Title: Xenopus laevis polk (DNA polymerase kappa)

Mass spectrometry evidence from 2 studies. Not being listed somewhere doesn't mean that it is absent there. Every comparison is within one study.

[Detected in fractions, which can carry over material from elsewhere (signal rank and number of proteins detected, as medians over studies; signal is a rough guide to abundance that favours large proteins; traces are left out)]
egg extract, chromatin; rank 220 of 1100 (1 study)

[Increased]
UV-C (2000 J/m2) treated vs untreated sperm chromatin, both in mock-depleted extract, in chromatin-bound proteins from sperm chromatin incubated in Xenopus laevis egg extract: 31× (n=4)

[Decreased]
Polk depletion vs mock depletion, on UV-C treated sperm chromatin, in chromatin-bound proteins from sperm chromatin incubated in Xenopus laevis egg extract: 15× (n=4)
Rev1 depletion vs mock depletion, on UV-C treated sperm chromatin, in chromatin-bound proteins from sperm chromatin incubated in Xenopus laevis egg extract: 27× (n=4)

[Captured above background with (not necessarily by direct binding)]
SCAI-C antibody pull-down vs control IgG, in antibody pull-downs from Xenopus laevis egg extract: quantified only in SCAI-C (n=4)